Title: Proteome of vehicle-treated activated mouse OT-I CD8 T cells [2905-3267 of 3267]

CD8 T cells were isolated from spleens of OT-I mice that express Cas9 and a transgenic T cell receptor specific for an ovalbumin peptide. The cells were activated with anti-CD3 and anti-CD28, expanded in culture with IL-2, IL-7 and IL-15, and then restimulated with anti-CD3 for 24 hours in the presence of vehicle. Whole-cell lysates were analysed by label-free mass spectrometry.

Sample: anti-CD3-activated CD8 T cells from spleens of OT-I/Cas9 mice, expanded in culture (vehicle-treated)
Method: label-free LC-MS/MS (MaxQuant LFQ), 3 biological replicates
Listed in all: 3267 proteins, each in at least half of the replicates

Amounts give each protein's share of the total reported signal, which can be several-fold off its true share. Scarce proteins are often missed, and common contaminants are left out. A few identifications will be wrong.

Symbol,Description,Amount (ppm),Detected in
Smyd3,Histone-lysine N-methyltransferase SMYD3,24,3/3
Med28,Mediator of RNA polymerase II transcription subunit 28,24,3/3
Atp6v1d,V-type proton ATPase subunit D,23,3/3
Pik3ap1,Phosphoinositide 3-kinase adapter protein 1,23,3/3
Acot2/Acot1,"Acyl-coenzyme A thioesterase 2, mitochondrial",23,3/3
Orc6,Origin recognition complex subunit 6,23,3/3
Erc1,ELKS/Rab6-interacting/CAST family member 1,23,3/3
Spats2,Spermatogenesis-associated serine-rich protein 2,23,3/3
Naa16,"N-alpha-acetyltransferase 16, NatA auxiliary subunit",23,3/3
Strn3,Striatin-3,23,3/3
Trpv2,Transient receptor potential cation channel subfamily V member 2,23,3/3
Mrpl9,Large ribosomal subunit protein bL9m,23,3/3
Baz2a,Bromodomain adjacent to zinc finger domain protein 2A,23,3/3
Ufsp2,Ufm1-specific protease 2,23,3/3
Dhx33,ATP-dependent RNA helicase DHX33,23,3/3
Ehd4,EH domain-containing protein 4,23,3/3
Ap3s1,AP-3 complex subunit sigma-1,23,3/3
Trmt2a,tRNA (uracil-5-)-methyltransferase homolog A,23,3/3
Gclc,Glutamate--cysteine ligase catalytic subunit,23,3/3
Mta3,Metastasis-associated protein MTA3,23,3/3
Dph5,Diphthine methyl ester synthase,23,3/3
Abi3,ABI gene family member 3,23,2/3
Cenpe,Centromere-associated protein E,23,2/3
Tle3/Tle2/Tle1/…,Transducin-like enhancer protein 3,23,2/3
Chaf1a,Chromatin assembly factor 1 subunit A,23,3/3
Elp4,Elongator complex protein 4,23,3/3
Fhl3,Four and a half LIM domains protein 3,23,2/3
Fam133b,Protein FAM133B,23,2/3
Osbpl3,Oxysterol-binding protein-related protein 3,23,3/3
Nfkbib,NF-kappa-B inhibitor beta,23,2/3
Wac,WW domain-containing adapter protein with coiled-coil,23,3/3
Parp14,Protein mono-ADP-ribosyltransferase PARP14,23,3/3
Rhof,Rho-related GTP-binding protein RhoF,22,2/3
Rngtt,mRNA-capping enzyme,22,3/3
Slc6a17,Sodium-dependent neutral amino acid transporter SLC6A17,22,2/3
Cd2ap,CD2-associated protein,22,2/3
Zng1,Zinc-regulated GTPase metalloprotein activator 1,22,2/3
Tex30,Testis-expressed protein 30,22,3/3
Ngly1,Peptide-N(4)-(N-acetyl-beta-glucosaminyl)asparagine amidase,22,3/3
Ncoa3,Nuclear receptor coactivator 3,22,3/3
Fam111a,Serine protease FAM111A,22,3/3
Naxe,NAD(P)H-hydrate epimerase,22,3/3
Abitram,Protein Abitram,22,2/3
Idh1,Isocitrate dehydrogenase [NADP] cytoplasmic,22,3/3
Mlst8,Target of rapamycin complex subunit LST8,22,3/3
Kif3b,Kinesin-like protein KIF3B,22,3/3
Ccdc22,Coiled-coil domain-containing protein 22,22,3/3
Rnf126,E3 ubiquitin-protein ligase RNF126,22,2/3
Ipo11,Importin-11,22,3/3
Rabgef1,Rab5 GDP/GTP exchange factor,22,3/3
Il2rb,Interleukin-2 receptor subunit beta,22,2/3
Runx2,Runt-related transcription factor 2,22,3/3
Clk3,Dual specificity protein kinase CLK3,22,2/3
Pdia5,Protein disulfide-isomerase A5,22,2/3
Birc6,Dual E2 ubiquitin-conjugating enzyme/E3 ubiquitin-protein ligase BIRC6,22,3/3
Sirt7,NAD-dependent protein deacetylase sirtuin-7,22,3/3
Flnb,Filamin-B,22,3/3
Mrm3,"rRNA methyltransferase 3, mitochondrial",22,3/3
Ctu1,Cytoplasmic tRNA 2-thiolation protein 1,21,2/3
Phc3,Polyhomeotic-like protein 3,21,3/3
Pde3b,"cGMP-inhibited 3',5'-cyclic phosphodiesterase 3B",21,3/3
Nceh1,Neutral cholesterol ester hydrolase 1,21,3/3
Nek7,Serine/threonine-protein kinase Nek7,21,3/3
Dnaaf5,Dynein axonemal assembly factor 5,21,3/3
Wdr37,WD repeat-containing protein 37,21,2/3
Stim2,Stromal interaction molecule 2,21,3/3
Cmtr1,Cap-specific mRNA (nucleoside-2'-O-)-methyltransferase 1,21,3/3
Otud5,OTU domain-containing protein 5,21,3/3
Vcpip1,Deubiquitinating protein VCPIP1,21,3/3
Khdc4,KH homology domain-containing protein 4,21,2/3
Cytip,Cytohesin-interacting protein,21,3/3
Timm10b,Mitochondrial import inner membrane translocase subunit Tim10 B,21,3/3
Timm17b,Mitochondrial import inner membrane translocase subunit Tim17-B,21,3/3
Q9CRC3,UPF0235 protein C15orf40 homolog,21,3/3
Sec11c,Signal peptidase complex catalytic subunit SEC11C,21,2/3
Htatip2,Protein HTATIP2,21,3/3
Prkca,Protein kinase C alpha type,21,2/3
Gemin6,Gem-associated protein 6,21,3/3
Sephs1,"Selenide, water dikinase 1",21,3/3
Gins2,DNA replication complex GINS protein PSF2,21,3/3
Exoc3,Exocyst complex component 3,21,3/3
Atg5,Autophagy protein 5,21,3/3
Gabpb1,GA-binding protein subunit beta-1,21,2/3
Plk1,Serine/threonine-protein kinase PLK1,20,3/3
Qtrt2,Queuine tRNA-ribosyltransferase accessory subunit 2,20,3/3
Virma,Protein virilizer homolog,20,3/3
Znf512,Zinc finger protein 512,20,3/3
Bud13,BUD13 homolog,20,2/3
Pogz,Pogo transposable element with ZNF domain,20,3/3
Smarcd1,SWI/SNF-related matrix-associated actin-dependent regulator of chromatin subfamily D member 1,20,3/3
Ufl1,E3 UFM1-protein ligase 1,20,3/3
Exoc4,Exocyst complex component 4,20,3/3
Dbt,"Lipoamide acyltransferase component of branched-chain alpha-keto acid dehydrogenase complex, mitochondrial",20,3/3
Apip,Methylthioribulose-1-phosphate dehydratase,20,2/3
Gabpb2,GA-binding protein subunit beta-2,20,3/3
Bcl11b,B-cell lymphoma/leukemia 11B,20,3/3
Haus5,HAUS augmin-like complex subunit 5,20,3/3
Ksr1,Kinase suppressor of Ras 1,20,3/3
Slbp,Histone RNA hairpin-binding protein,20,2/3
Cdk13,Cyclin-dependent kinase 13,20,3/3
IntS13,Integrator complex subunit 13,20,3/3
Naa30,N-alpha-acetyltransferase 30,20,3/3
Wdr48,WD repeat-containing protein 48,20,2/3
Znhit6,Box C/D snoRNA protein 1,20,2/3
Galnt3,Polypeptide N-acetylgalactosaminyltransferase 3,20,3/3
Rad18,E3 ubiquitin-protein ligase RAD18,20,3/3
Pcyt1a/Pcyt1b,Choline-phosphate cytidylyltransferase A,20,2/3
Gne,Bifunctional UDP-N-acetylglucosamine 2-epimerase/N-acetylmannosamine kinase,20,3/3
Tbk1,Serine/threonine-protein kinase TBK1,20,3/3
Myo9b,Unconventional myosin-IXb,19,2/3
Cdk5rap3,CDK5 regulatory subunit-associated protein 3,19,3/3
Tcf25,Ribosome quality control complex subunit TCF25,19,3/3
Znf326,DBIRD complex subunit ZNF326,19,3/3
Coasy,Bifunctional coenzyme A synthase,19,2/3
Lims1,LIM and senescent cell antigen-like-containing domain protein 1,19,2/3
Zgpat,Zinc finger CCCH-type with G patch domain-containing protein,19,2/3
Sharpin,Sharpin,19,2/3
Wdr44,WD repeat-containing protein 44,19,2/3
Ubr2,E3 ubiquitin-protein ligase UBR2,19,3/3
Gde1,Glycerophosphodiester phosphodiesterase 1,19,2/3
Snx18,Sorting nexin-18,19,3/3
Cst3,Cystatin-C,19,2/3
Yju2,Splicing factor YJU2,19,3/3
Mapkapk3,MAP kinase-activated protein kinase 3,19,3/3
Zbtb32,Zinc finger and BTB domain-containing protein 32,19,3/3
Rab9a,Ras-related protein Rab-9A,19,3/3
Q3U6N9,UPF0488 protein C8orf33 homolog,19,2/3
Agfg2,Arf-GAP domain and FG repeat-containing protein 2,19,3/3
Exoc1,Exocyst complex component 1,19,3/3
Ehbp1l1,EH domain-binding protein 1-like protein 1,19,3/3
Aven,Cell death regulator Aven,19,3/3
Fsaf1,40S small subunit processome assembly factor 1,19,3/3
Cnot10,CCR4-NOT transcription complex subunit 10,19,3/3
Hspa4l,Heat shock 70 kDa protein 4L,19,3/3
Sh3glb2,Endophilin-B2,19,3/3
Rab3gap1,Rab3 GTPase-activating protein catalytic subunit,19,3/3
Slc39a7,Zinc transporter SLC39A7,19,2/3
Cc2d1a,Coiled-coil and C2 domain-containing protein 1A,19,3/3
Dffa,DNA fragmentation factor subunit alpha,19,2/3
Clpb,Mitochondrial disaggregase,19,3/3
Eml3,Echinoderm microtubule-associated protein-like 3,19,2/3
Cep250,Centrosome-associated protein CEP250,19,3/3
Ubl7,Ubiquitin-like protein 7,19,2/3
Sbf1,Myotubularin-related protein 5,19,3/3
Arid3a,AT-rich interactive domain-containing protein 3A,18,3/3
Ctsa,Lysosomal protective protein,18,2/3
Pycr1,"Pyrroline-5-carboxylate reductase 1, mitochondrial",18,3/3
Suv39h1,Histone-lysine N-methyltransferase SUV39H1,18,2/3
Prrc2b,Protein PRRC2B,18,3/3
Maea,E3 ubiquitin-protein transferase MAEA,18,3/3
Arfgap3,ADP-ribosylation factor GTPase-activating protein 3,18,3/3
Serpine2,Glia-derived nexin,18,2/3
Derpc,Decreased expression in renal and prostate cancer protein,18,3/3
Commd5,COMM domain-containing protein 5,18,3/3
Nkrf,NF-kappa-B-repressing factor,18,2/3
Klf16,Krueppel-like factor 16,18,2/3
Acadsb,"Short/branched chain specific acyl-CoA dehydrogenase, mitochondrial",18,3/3
Prkaa1,5'-AMP-activated protein kinase catalytic subunit alpha-1,18,3/3
Phrf1,PHD and RING finger domain-containing protein 1,18,2/3
Gimap9,GTPase IMAP family member 9,18,2/3
Hars2,"Histidine--tRNA ligase, mitochondrial",18,2/3
Topbp1,DNA topoisomerase 2-binding protein 1,18,3/3
Timeless,Protein timeless homolog,18,3/3
Ppcs,Phosphopantothenate--cysteine ligase,18,3/3
Armc8,Armadillo repeat-containing protein 8,18,3/3
Ppp2r5e,Serine/threonine-protein phosphatase 2A 56 kDa regulatory subunit epsilon isoform,18,3/3
Parp10,Protein mono-ADP-ribosyltransferase PARP10,18,3/3
Brd7,Bromodomain-containing protein 7,18,3/3
Nkap/Nkapl,NF-kappa-B-activating protein,18,2/3
Kif20a,Kinesin-like protein KIF20A,18,2/3
Nt5c3a,Cytosolic 5'-nucleotidase 3A,18,3/3
Q8K039,Uncharacterized protein KIAA1143 homolog,18,2/3
Mrpl17,Large ribosomal subunit protein bL17m,18,3/3
Ascc3,Activating signal cointegrator 1 complex subunit 3,18,3/3
Ppm1f,Protein phosphatase 1F,18,3/3
Spc24,Kinetochore protein Spc24,18,2/3
Hbs1l,HBS1-like protein,18,2/3
Polr2d,DNA-directed RNA polymerase II subunit RPB4,18,2/3
Brcc3,Lys-63-specific deubiquitinase BRCC36,17,2/3
Rabggtb,Geranylgeranyl transferase type-2 subunit beta,17,2/3
Trim33,E3 ubiquitin-protein ligase TRIM33,17,3/3
Polb,DNA polymerase beta,17,3/3
Ncor2,Nuclear receptor corepressor 2,17,3/3
Gfm2,"Ribosome-releasing factor 2, mitochondrial",17,3/3
Irag2,"Inositol 1,4,5-triphosphate receptor associated 2",17,3/3
Apaf1,Apoptotic protease-activating factor 1,17,2/3
Ehd3,EH domain-containing protein 3,17,3/3
Pmm1,Phosphomannomutase 1,17,2/3
Scin,Scinderin,17,3/3
Mrpl18,Large ribosomal subunit protein uL18m,17,2/3
Sdf2,Stromal cell-derived factor 2,17,2/3
Them6,Protein THEM6,17,2/3
Madd,MAP kinase-activating death domain protein,17,3/3
Gtf2a2,Transcription initiation factor IIA subunit 2,17,2/3
Stn1,CST complex subunit STN1,17,3/3
Bloc1s3,Biogenesis of lysosome-related organelles complex 1 subunit 3,17,3/3
Wdr6,tRNA (34-2'-O)-methyltransferase regulator WDR6,17,2/3
Stambpl1,AMSH-like protease,17,2/3
Padi2,Protein-arginine deiminase type-2,17,3/3
Enah,Protein enabled homolog,17,3/3
Noa1,Nitric oxide-associated protein 1,17,2/3
Cd69,Early activation antigen CD69,17,2/3
Lias,"Lipoyl synthase, mitochondrial",17,3/3
Nsd2,Histone-lysine N-methyltransferase NSD2,17,3/3
Hook3,Protein Hook homolog 3,17,3/3
Ankrd52,Serine/threonine-protein phosphatase 6 regulatory ankyrin repeat subunit C,17,2/3
Nipbl,Nipped-B-like protein,17,3/3
Sfxn3,Sideroflexin-3,16,2/3
Inpp4b,"Type II inositol 3,4-bisphosphate 4-phosphatase",16,3/3
Lamtor2,Ragulator complex protein LAMTOR2,16,3/3
Rabgap1,Rab GTPase-activating protein 1,16,2/3
Gle1,mRNA export factor GLE1,16,3/3
Q6PIU9,Uncharacterized protein FLJ45252 homolog,16,2/3
Mrps27,Small ribosomal subunit protein mS27,16,2/3
Heatr5b,HEAT repeat-containing protein 5B,16,3/3
Zfyve19,Abscission/NoCut checkpoint regulator,16,2/3
Klf13,Krueppel-like factor 13,16,2/3
Trim56,E3 ubiquitin-protein ligase TRIM56,16,3/3
Ilvbl,2-hydroxyacyl-CoA lyase 2,16,3/3
Dennd2d,DENN domain-containing protein 2D,16,3/3
Chtf18,Chromosome transmission fidelity protein 18 homolog,16,3/3
Ncor1,Nuclear receptor corepressor 1,16,3/3
Ddx50,ATP-dependent RNA helicase DDX50,16,2/3
Cog1,Conserved oligomeric Golgi complex subunit 1,16,3/3
Chmp6,Charged multivesicular body protein 6,16,3/3
Fam118b,Protein FAM118B,16,2/3
Naxd,ATP-dependent (S)-NAD(P)H-hydrate dehydratase,16,2/3
Arl6ip4,ADP-ribosylation factor-like protein 6-interacting protein 4,16,3/3
Ypel5,Protein yippee-like 5,16,3/3
Ctnna1,Catenin alpha-1,16,2/3
Prpf18,Pre-mRNA-splicing factor 18,16,2/3
Setd1a,Histone-lysine N-methyltransferase SETD1A,16,3/3
Flot2,Flotillin-2,16,3/3
Commd10,COMM domain-containing protein 10,16,3/3
Cyb5r1,NADH-cytochrome b5 reductase 1,16,3/3
Ppp2r5a,Serine/threonine-protein phosphatase 2A 56 kDa regulatory subunit alpha isoform,16,3/3
Dgka,Diacylglycerol kinase alpha,15,2/3
Nt5dc1,5'-nucleotidase domain-containing protein 1,15,2/3
Med27,Mediator of RNA polymerase II transcription subunit 27,15,2/3
Tgs1,Trimethylguanosine synthase,15,3/3
Ccdc43,Coiled-coil domain-containing protein 43,15,2/3
Ntpcr,Cancer-related nucleoside-triphosphatase homolog,15,2/3
Tbc1d5,TBC1 domain family member 5,15,2/3
Cfap36,Cilia- and flagella-associated protein 36,15,3/3
Slain2,SLAIN motif-containing protein 2,15,3/3
Pgm2,Phosphopentomutase,15,3/3
Ints9,Integrator complex subunit 9,15,3/3
Ncf1,Neutrophil cytosol factor 1,15,2/3
Mtr,Methionine synthase,15,3/3
Ehmt1,Histone-lysine N-methyltransferase EHMT1,15,2/3
Sirt1,NAD-dependent protein deacetylase sirtuin-1,15,2/3
Bhlhe40,Class E basic helix-loop-helix protein 40,15,2/3
Daxx,Death domain-associated protein 6,15,2/3
Rragc,Ras-related GTP-binding protein C,15,2/3
Samd9l,Sterile alpha motif domain-containing protein 9-like,15,3/3
Rgs14,Regulator of G-protein signaling 14,14,2/3
Papss1,Bifunctional 3'-phosphoadenosine 5'-phosphosulfate synthase 1,14,3/3
Smap2,Stromal membrane-associated protein 2,14,2/3
Orc1,Origin recognition complex subunit 1,14,3/3
Cox20,"Cytochrome c oxidase assembly protein COX20, mitochondrial",14,3/3
Commd1,COMM domain-containing protein 1,14,2/3
Hycc1,Hyccin,14,3/3
Brd1,Bromodomain-containing protein 1,14,3/3
Ivd,"Isovaleryl-CoA dehydrogenase, mitochondrial",14,2/3
Pcnt,Pericentrin,14,3/3
Ints6,Integrator complex subunit 6,14,2/3
Ube2t,Ubiquitin-conjugating enzyme E2 T,14,2/3
Anks1a,Ankyrin repeat and SAM domain-containing protein 1A,14,3/3
Gpn3,GPN-loop GTPase 3,14,3/3
Ppp4r3b,Serine/threonine-protein phosphatase 4 regulatory subunit 3B,14,2/3
Dhx8,ATP-dependent RNA helicase DHX8,14,2/3
Swi5,DNA repair protein SWI5 homolog,14,2/3
Nck1,SH2/SH3 adapter protein Nck1,14,3/3
Rnf25,E3 ubiquitin-protein ligase RNF25,14,2/3
Enoph1,Enolase-phosphatase E1,14,2/3
Naa35,"N-alpha-acetyltransferase 35, NatC auxiliary subunit",14,2/3
Cog5,Conserved oligomeric Golgi complex subunit 5,14,2/3
Sptlc2,Serine palmitoyltransferase 2,14,2/3
Snapin,SNARE-associated protein Snapin,14,3/3
Chchd5,Coiled-coil-helix-coiled-coil-helix domain-containing protein 5,13,2/3
Meaf6,Chromatin modification-related protein MEAF6,13,2/3
Psmg4,Proteasome assembly chaperone 4,13,2/3
Psmd8,26S proteasome non-ATPase regulatory subunit 8,13,2/3
Timm29,Mitochondrial import inner membrane translocase subunit Tim29,13,2/3
Ube2e1,Ubiquitin-conjugating enzyme E2 E1,13,2/3
Smg8,Nonsense-mediated mRNA decay factor SMG8,13,2/3
Rps6kb1,Ribosomal protein S6 kinase beta-1,13,3/3
Man2b2,Epididymis-specific alpha-mannosidase,13,2/3
Nr3c1,Glucocorticoid receptor,13,3/3
Cdkn1b,Cyclin-dependent kinase inhibitor 1B,13,2/3
Ptgr3,Prostaglandin reductase-3,13,3/3
Usp25,Ubiquitin carboxyl-terminal hydrolase 25,13,2/3
Mrps15,Small ribosomal subunit protein uS15m,13,2/3
Cfap20,Cilia- and flagella-associated protein 20,13,2/3
Il12rb2,Interleukin-12 receptor subunit beta-2,13,2/3
Alkbh3,Alpha-ketoglutarate-dependent dioxygenase alkB homolog 3,13,2/3
Akt1/Akt3,RAC-alpha serine/threonine-protein kinase,13,3/3
Tapbpl,Tapasin-related protein,13,2/3
Rassf1,Ras association domain-containing protein 1,13,2/3
Fdx2,"Ferredoxin-2, mitochondrial",13,2/3
Pou2f1/Pou2f3/Pou2f2,"POU domain, class 2, transcription factor 1",13,2/3
Ly75,Lymphocyte antigen 75,12,2/3
Slc20a1,Sodium-dependent phosphate transporter 1,12,2/3
Phip,PH-interacting protein,12,2/3
Odr4,Protein odr-4 homolog,12,2/3
Tfdp1,Transcription factor Dp-1,12,2/3
Mycbp2,E3 ubiquitin-protein ligase MYCBP2,12,2/3
Fas,Tumor necrosis factor receptor superfamily member 6,12,3/3
Scyl1,N-terminal kinase-like protein,12,3/3
Cxxc1,CXXC-type zinc finger protein 1,12,3/3
Vipas39,Spermatogenesis-defective protein 39 homolog,12,2/3
Tbcel,Tubulin-specific chaperone cofactor E-like protein,12,2/3
Grcc10,Protein C10,12,2/3
Ptpn22,Tyrosine-protein phosphatase non-receptor type 22,12,2/3
Coa6,Cytochrome c oxidase assembly factor 6 homolog,12,3/3
P4ha2,Prolyl 4-hydroxylase subunit alpha-2,12,2/3
Tor1a,Torsin-1A,11,2/3
Git1,ARF GTPase-activating protein GIT1,11,2/3
Pcca,"Propionyl-CoA carboxylase alpha chain, mitochondrial",11,2/3
Kif21b,Kinesin-like protein KIF21B,11,2/3
Ptpmt1,Phosphatidylglycerophosphatase and protein-tyrosine phosphatase 1,11,2/3
Ctps2,CTP synthase 2,11,2/3
Arl6ip6,ADP-ribosylation factor-like protein 6-interacting protein 6,11,2/3
Relb,Transcription factor RelB,11,2/3
Lactb2,Endoribonuclease LACTB2,11,2/3
Sike1,Suppressor of IKBKE 1,11,2/3
Rprd2,Regulation of nuclear pre-mRNA domain-containing protein 2,11,2/3
Ube2q1,Ubiquitin-conjugating enzyme E2 Q1,11,2/3
Washc3,WASH complex subunit 3,11,2/3
Riok2,Serine/threonine-protein kinase RIO2,11,2/3
Ado,2-aminoethanethiol dioxygenase,11,2/3
Exoc2,Exocyst complex component 2,11,2/3
Dicer1,Endoribonuclease Dicer,11,2/3
Golph3l,Golgi phosphoprotein 3-like,10,2/3
Ppp1r21,Protein phosphatase 1 regulatory subunit 21,10,2/3
Arap2,"Arf-GAP with Rho-GAP domain, ANK repeat and PH domain-containing protein 2",10,2/3
Lgals9,Galectin-9,10,2/3
Sel1l,Protein sel-1 homolog 1,9.9,2/3
Lrba,Lipopolysaccharide-responsive and beige-like anchor protein,9.9,2/3
Rabggta,Geranylgeranyl transferase type-2 subunit alpha,9.8,2/3
Ripk2,Receptor-interacting serine/threonine-protein kinase 2,9.6,2/3
Rlim,E3 ubiquitin-protein ligase RLIM,9.6,2/3
Brca1,Breast cancer type 1 susceptibility protein homolog,9.5,2/3
Poglut2,Protein O-glucosyltransferase 2,9.4,2/3
Arap1,"Arf-GAP with Rho-GAP domain, ANK repeat and PH domain-containing protein 1",9.4,2/3
Cnot8,CCR4-NOT transcription complex subunit 8,9.3,2/3
Med24,Mediator of RNA polymerase II transcription subunit 24,9.3,2/3
Spdl1,Protein Spindly,8.8,2/3
Ddx55,ATP-dependent RNA helicase DDX55,8.8,2/3
Cd70,CD70 antigen,8.7,2/3
Ell,RNA polymerase II elongation factor ELL,8.7,2/3
Diablo,Diablo IAP-binding mitochondrial protein,8.6,2/3
Card11,Caspase recruitment domain-containing protein 11,8.5,3/3
Wdr4,tRNA (guanine-N(7)-)-methyltransferase non-catalytic subunit WDR4,8.4,2/3
Trappc12,Trafficking protein particle complex subunit 12,8.1,2/3
Fbxl8,F-box/LRR-repeat protein 8,7.9,2/3
Top3b,DNA topoisomerase 3-beta-1,7.7,2/3
Angel2,Protein angel homolog 2,7.6,2/3
P3h1,Prolyl 3-hydroxylase 1,7.5,2/3
Emc10,ER membrane protein complex subunit 10,7.4,2/3
Pank4,4'-phosphopantetheine phosphatase,7.3,2/3
Tbc1d22a,TBC1 domain family member 22A,6.2,2/3
Mcm10,Protein MCM10 homolog,4.2,2/3